Title: Trans-aconitate 3-methyltransferase (TMT1), Saccharomyces cerevisiae

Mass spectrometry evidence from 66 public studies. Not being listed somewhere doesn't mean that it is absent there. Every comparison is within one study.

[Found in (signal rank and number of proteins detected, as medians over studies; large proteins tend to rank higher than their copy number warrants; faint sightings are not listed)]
- cultured cells [rank 1400 of 3400 (61 studies, middle half 890 to 2000)]

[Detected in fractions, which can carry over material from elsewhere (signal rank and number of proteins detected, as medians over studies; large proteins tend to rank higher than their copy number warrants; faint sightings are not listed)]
- cultured cells, chromatin [rank 1200 of 4600 (1 study)]

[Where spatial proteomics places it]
- cytosol [yeast cells]

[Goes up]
- whole-cell extracts of Saccharomyces cerevisiae cells sorted by replicative age | replicatively aged vs young cells, both in normal 2% dextrose | 5.5× (n=3)
- Saccharomyces cerevisiae cells grown in synthetic complete glucose medium | ups1Δ vs wild type | 3.1× (n=4)
- chromatin fraction of alpha-factor G1-arrested Saccharomyces cerevisiae cells | Zeocin vs untreated, in wild-type cells | 1.4× (n=3)
- ymr1∆ inp53∆ mutant Saccharomyces cerevisiae cells | tryptophan-lacking vs tryptophan-containing medium, both in hydroxyurea | 12× (n=3)
- clarified lysate of Saccharomyces cerevisiae BY4742 cells from log-phase culture | desiccated and rehydrated soluble fraction vs total lysate | 1.8× (n=3)
- whole-cell homogenate of Saccharomyces cerevisiae (strain SSY122) cells grown in SCD medium | 8 mM DTT (2 h) vs untreated | 2.2× (n=3)
- whole-cell homogenate of Saccharomyces cerevisiae (strain SSY122) cells grown in SCD medium | 2 ug/ml tunicamycin (3 h) vs untreated | 2.1× (n=3)

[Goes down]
- Saccharomyces cerevisiae chemostat cultures at dilution rate 0.2 per hour | nitrogen limitation (C/N 30) vs carbon limitation | 1.9× (n=2)
- Saccharomyces cerevisiae chemostat cultures at dilution rate 0.2 per hour | nitrogen limitation (C/N 50) vs carbon limitation | 1.7× (n=2)
- whole-cell extract of alpha-factor G1-arrested Saccharomyces cerevisiae cells | Zeocin vs untreated, in arp8 deletion cells | 1.3× (n=3)
- Saccharomyces cerevisiae cells | 2 h recovery vs YPE growth, wild type | 1.7× (n=3)
- Saccharomyces cerevisiae BY4741 rrp6 deletion cells vs Saccharomyces cerevisiae BY4741 wild-type cells | rrp6 deletion vs wild type, both naive | 3.6× (n=4)
- Saccharomyces cerevisiae cells grown on synthetic minimal glucose medium for 24 h | PMR1 deletion vs wild type | 1.4× (n=3)
- Saccharomyces cerevisiae W303-derived yeast cells | atg13 deletion vs wild type, both under nitrogen starvation | 2× (n=3)
- Saccharomyces cerevisiae W303-derived yeast cells | atg13 pho81 double deletion vs wild type, both under nitrogen starvation | 2.1× (n=3)

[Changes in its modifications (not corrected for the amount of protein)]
- S20 phosphorylation (P32643): Saccharomyces cerevisiae wild-type cells grown in synthetic dextrose complete medium | nitrogen starvation vs exponential growth, wild type | 1.6× higher (n=6)
- S84 phosphorylation (P32643): Saccharomyces cerevisiae wild-type cells grown in synthetic dextrose complete medium | nitrogen starvation vs exponential growth, wild type | 1.7× higher (n=6)
- S84 phosphorylation (P32643): Saccharomyces cerevisiae BY4741 cells | starvation vs exponential growth | 27× higher (n=2)